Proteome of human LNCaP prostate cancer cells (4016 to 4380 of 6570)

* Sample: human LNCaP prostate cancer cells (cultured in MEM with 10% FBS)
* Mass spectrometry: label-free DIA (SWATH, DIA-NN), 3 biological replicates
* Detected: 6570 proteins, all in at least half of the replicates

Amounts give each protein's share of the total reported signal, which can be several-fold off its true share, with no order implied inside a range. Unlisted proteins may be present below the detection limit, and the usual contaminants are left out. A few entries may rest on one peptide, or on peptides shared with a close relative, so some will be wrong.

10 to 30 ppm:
* AARS2 [Q5JTZ9]
* ABHD16A [O95870]
* ABHD4 [Q8TB40]
* ABR [Q12979]
* ACOT11 [Q8WXI4]
* AGFG1 [P52594]
* AHCTF1 [Q8WYP5]
* AHNAK2 [Q8IVF2]
* ALDH16A1 [Q8IZ83]
* ALG12 [Q9BV10]
* ALG9 [Q9H6U8]
* ANAPC5 [Q9UJX4]
* ANKH [Q9HCJ1]
* AP3S1 [Q92572]
* AP3S2 [P59780]
* APLF [Q8IW19]
* ARHGAP5 [Q13017]
* ARHGEF12 [Q9NZN5]
* ARHGEF2 [Q92974]
* ARRB2 [P32121]
* ASCC1 [Q8N9N2]
* ASCC2 [Q9H1I8]
* ASDURF [L0R819]
* ATP6V0A2 [Q9Y487]
* ATP9B [O43861]
* BAD [Q92934]
* BAG3 [O95817]
* BORCS6 [Q96GS4]
* BRAF [P15056]
* BUD13 [Q9BRD0]
* C19orf53 [Q9UNZ5]
* C1orf52 [Q8N6N3]
* CAPN7 [Q9Y6W3]
* CARMIL1 [Q5VZK9]
* CASKIN2 [Q8WXE0]
* CC2D1B [Q5T0F9]
* CCDC86 [Q9H6F5]
* CCND1 [P24385]
* CCNDBP1 [O95273]
* CD59 [P13987]
* CDK12 [Q9NYV4]
* CDK19 [Q9BWU1]
* CDK7 [P50613]
* CDS2 [O95674]
* CEMIP2 [Q9UHN6]
* CENPB [P07199]
* CHCHD4 [Q8N4Q1]
* CHD1L [Q86WJ1]
* CHM [P24386]
* CHMP6 [Q96FZ7]
* CHMP7 [Q8WUX9]
* CHST14 [Q8NCH0]
* CIAO2B [Q9Y3D0]
* CLDND1 [Q9NY35]
* CNOT10 [Q9H9A5]
* CNRIP1 [Q96F85]
* COMMD3 [Q9UBI1]
* COMMD4 [Q9H0A8]
* COX18 [Q8N8Q8]
* CPTP [Q5TA50]
* CRLF3 [Q8IUI8]
* CRYZL1 [O95825]
* CSNK1G3 [Q9Y6M4]
* CTNNA2 [P26232]
* CWC22 [Q9HCG8]
* CXorf38 [Q8TB03]
* CYB561D2 [O14569]
* CYP2U1 [Q7Z449]
* DAG1 [Q14118]
* DAXX [Q9UER7]
* DBN1 [Q16643]
* DCAF6 [Q58WW2]
* DCAF8 [Q5TAQ9]
* DCTN6 [O00399]
* DDA1 [Q9BW61]
* DDX31 [Q9H8H2]
* DERPC [P0CG12]
* DHX37 [Q8IY37]
* DHX38 [Q92620]
* DHX8 [Q14562]
* DIPK2A [Q8NDZ4]
* DLGAP5 [Q15398]
* DMXL1 [Q9Y485]
* DNAJB14 [Q8TBM8]
* DNAJB6 [O75190]
* DNAJC1 [Q96KC8]
* DNAJC5 [Q9H3Z4]
* DNTTIP2 [Q5QJE6]
* DOCK5 [Q9H7D0]
* DPH2 [Q9BQC3]
* DPH6 [Q7L8W6]
* DPYSL5 [Q9BPU6]
* DTNB [O60941]
* DVL2 [O14641]
* ECD [O95905]
* EDEM3 [Q9BZQ6]
* EGLN1 [Q9GZT9]
* EHF [Q9NZC4]
* EIF1AD [Q8N9N8]
* EIF4E2 [O60573]
* EMC9 [Q9Y3B6]
* EML1 [O00423]
* ENGASE [Q8NFI3]
* ERAP1 [Q9NZ08]
* ERCC6L [Q2NKX8]
* EXOC2 [Q96KP1]
* EXTL2 [Q9UBQ6]
* EYA3 [Q99504]
* FAM216A [Q8WUB2]
* FANCD2 [Q9BXW9]
* FANCI [Q9NVI1]
* FHOD1 [Q9Y613]
* FKBP15 [Q5T1M5]
* FN3K [Q9H479]
* FYCO1 [Q9BQS8]
* GABARAP [O95166]
* GBP1 [P32455]
* GCFC2 [P16383]
* GLE1 [Q53GS7]
* GOLGA2 [Q08379]
* GOLGA4 [Q13439]
* GORASP1 [Q9BQQ3]
* GPR107 [Q5VW38]
* GSTA1/GSTA2 [P08263]
* GSTT2/GSTT2B [P0CG29]
* GTPBP3 [Q969Y2]
* GTPBP6 [O43824]
* GTPBP8 [Q8N3Z3]
* GULP1 [Q9UBP9]
* HECTD1 [Q9ULT8]
* HEMK2 [Q9Y5N5]
* HP1BP3 [Q5SSJ5]
* HPS6 [Q86YV9]
* HSP90AB2P [Q58FF8]
* ICA1 [Q05084]
* ICMT [O60725]
* ID1 [P41134]
* IKBKG [Q9Y6K9]
* INPP4B [O15327]
* INTS14 [Q96SY0]
* INTS2 [Q9H0H0]
* IRAK1 [P51617]
* IREB2 [P48200]
* ISYNA1 [Q9NPH2]
* ITGA5 [P08648]
* KIAA1143 [Q96AT1]
* KIAA1217 [Q5T5P2]
* KIF16B [Q96L93]
* KTI12 [Q96EK9]
* KYAT1 [Q16773]
* LPIN1 [Q14693]
* LRRFIP2 [Q9Y608]
* LSM14B [Q9BX40]
* LTV1 [Q96GA3]
* MAGEA3/MAGEA12 [P43357]
* MAP2K6 [P52564]
* MAPK12 [P53778]
* MAPK4 [P31152]
* MAPRE2 [Q15555]
* MARK3 [P27448]
* MAX [P61244]
* MBLAC1 [A4D2B0]
* MCFD2 [Q8NI22]
* MED1 [Q15648]
* MED18 [Q9BUE0]
* MEX3C [Q5U5Q3]
* MFF [Q9GZY8]
* MFN1 [Q8IWA4]
* MGAT1 [P26572]
* MGAT5 [Q09328]
* MOB3A [Q96BX8]
* MOCOS [Q96EN8]
* MOCS1 [Q9NZB8]
* MPHOSPH10 [O00566]
* MPZL1 [O95297]
* MRM1 [Q6IN84]
* MRM2 [Q9UI43]
* MRPL32 [Q9BYC8]
* MRPS14 [O60783]
* MSI1 [O43347]
* MTA3 [Q9BTC8]
* MTERF3 [Q96E29]
* MTMR1 [Q13613]
* MYD88 [Q99836]
* MYO19 [Q96H55]
* NAA16 [Q6N069]
* NAA35 [Q5VZE5]
* NCAPG2 [Q86XI2]
* NCAPH [Q15003]
* NCDN [Q9UBB6]
* NDUFAF6 [Q330K2]
* NEDD1 [Q8NHV4]
* NEIL2 [Q969S2]
* NEU1 [Q99519]
* NF1 [P21359]
* NFATC2IP [Q8NCF5]
* NISCH [Q9Y2I1]
* NKIRAS2 [Q9NYR9]
* NME6 [O75414]
* NMNAT1 [Q9HAN9]
* NPEPL1 [Q8NDH3]
* NSL1 [Q96IY1]
* NSMCE3 [Q96MG7]
* NUDCD3 [Q8IVD9]
* NUDT14 [O95848]
* OAS3 [Q9Y6K5]
* OGFOD3 [Q6PK18]
* OSBPL11 [Q9BXB4]
* OSTM1 [Q86WC4]
* OVCA2 [Q8WZ82]
* PAAF1 [Q9BRP4]
* PAFAH2 [Q99487]
* PANK4 [Q9NVE7]
* PDCL [Q13371]
* PDLIM7 [Q9NR12]
* PERP [Q96FX8]
* PFDN4 [Q9NQP4]
* PHC3 [Q8NDX5]
* PHF10 [Q8WUB8]
* PIP5K1A [Q99755]
* PLCB3 [Q01970]
* PMF1 [Q6P1K2]
* PNISR [Q8TF01]
* PNKD [Q8N490]
* POLR1F [Q3B726]
* POLR3D [P05423]
* POMGNT1 [Q8WZA1]
* PPP2R2D [Q66LE6]
* PPP4R2 [Q9NY27]
* PRCC [Q92733]
* PRIM2 [P49643]
* PRKCI [P41743]
* PRPF39 [Q86UA1]
* PRRC2B [Q5JSZ5]
* PRUNE1 [Q86TP1]
* PSIP1 [O75475]
* PTAR1 [Q7Z6K3]
* PTPN12 [Q05209]
* PUS3 [Q9BZE2]
* QPCTL [Q9NXS2]
* QRSL1 [Q9H0R6]
* QTRT2 [Q9H974]
* RAB12 [Q6IQ22]
* RAB17 [Q9H0T7]
* RAB2B [Q8WUD1]
* RAB4B [P61018]
* RABEP1 [Q15276]
* RAI14 [Q9P0K7]
* RASA1 [P20936]
* RBM27 [Q9P2N5]
* RBM33 [Q96EV2]
* REPIN1 [Q9BWE0]
* REPS1 [Q96D71]
* REXO4 [Q9GZR2]
* RIOK1 [Q9BRS2]
* RNF220 [Q5VTB9]
* RPL37 [P61927]
* RPRD2 [Q5VT52]
* RPS6KB2 [Q9UBS0]
* RRP36 [Q96EU6]
* RRP8 [O43159]
* SAFB2 [Q14151]
* SCAF11 [Q99590]
* SDE2 [Q6IQ49]
* SEL1L [Q9UBV2]
* SEPSECS [Q9HD40]
* SEPTIN10 [Q9P0V9]
* SF3B5 [Q9BWJ5]
* SH3BP1 [Q9Y3L3]
* SHOC2 [Q9UQ13]
* SKIC2 [Q15477]
* SLC30A5 [Q8TAD4]
* SLC35A3 [Q9Y2D2]
* SLC35B4 [Q969S0]
* SLC35E1 [Q96K37]
* SLC38A2 [Q96QD8]
* SLC7A11 [Q9UPY5]
* SLC7A5 [Q01650]
* SLC9A7 [Q96T83]
* SLFN5 [Q08AF3]
* SLTM [Q9NWH9]
* SMAP1 [Q8IYB5]
* SMYD5 [Q6GMV2]
* SNTA1 [Q13424]
* SNX17 [Q15036]
* SPAST [Q9UBP0]
* SPOUT1 [Q5T280]
* SQSTM1 [Q13501]
* SSH3 [Q8TE77]
* STARD10 [Q9Y365]
* STARD7 [Q9NQZ5]
* STAT5B [P51692]
* STC2 [O76061]
* STK3 [Q13188]
* STK38 [Q15208]
* STX16 [O14662]
* SURF2 [Q15527]
* SYNE2 [Q8WXH0]
* SYNGR1 [O43759]
* TBC1D13 [Q9NVG8]
* TBK1 [Q9UHD2]
* TCIRG1 [Q13488]
* TDRKH [Q9Y2W6]
* TM7SF3 [Q9NS93]
* TMEM106B [Q9NUM4]
* TMEM115 [Q12893]
* TMEM177 [Q53S58]
* TMEM41A [Q96HV5]
* TMEM68 [Q96MH6]
* TMEM9 [Q9P0T7]
* TNFRSF10B [O14763]
* TNIP1 [Q15025]
* TOM1L2 [Q6ZVM7]
* TOMM40L [Q969M1]
* TOR1A [O14656]
* TP53BP1 [Q12888]
* TP53BP2 [Q13625]
* TPM2 [P07951]
* TRAPPC11 [Q7Z392]
* TRAPPC2/TRAPPC2B [P0DI81]
* TRAPPC6B [Q86SZ2]
* TREX1 [Q9NSU2]
* TRIP11 [Q15643]
* TRIP4 [Q15650]
* TTC27 [Q6P3X3]
* TTC38 [Q5R3I4]
* TTC5 [Q8N0Z6]
* TXNDC15 [Q96J42]
* UBAC2 [Q8NBM4]
* UBAP2 [Q5T6F2]
* UBE2S [Q16763]
* UFSP2 [Q9NUQ7]
* UQCC1 [Q9NVA1]
* URB1 [O60287]
* URM1 [Q9BTM9]
* USP13 [Q92995]
* USP16 [Q9Y5T5]
* UTP18 [Q9Y5J1]
* UTP3 [Q9NQZ2]
* UVRAG [Q9P2Y5]
* VANGL1 [Q8TAA9]
* VAV2 [P52735]
* VIPAS39 [Q9H9C1]
* VMA12 [Q8N511]
* VPS72 [Q15906]
* WDR4 [P57081]
* WDR45 [Q9Y484]
* WDR45B [Q5MNZ6]
* WDR46 [O15213]
* WDR6 [Q9NNW5]
* WDR73 [Q6P4I2]
* WDR75 [Q8IWA0]
* WWC1 [Q8IX03]
* XIAP [P98170]
* XPO4 [Q9C0E2]
* XRN1 [Q8IZH2]
* YAP1 [P46937]
* YBEY [P58557]
* YIPF5 [Q969M3]
* YTHDF1 [Q9BYJ9]
* YY1 [P25490]
* ZC3H12B [Q5HYM0]
* ZFAND1 [Q8TCF1]
* ZMYM4 [Q5VZL5]
* ZNF24 [P17028]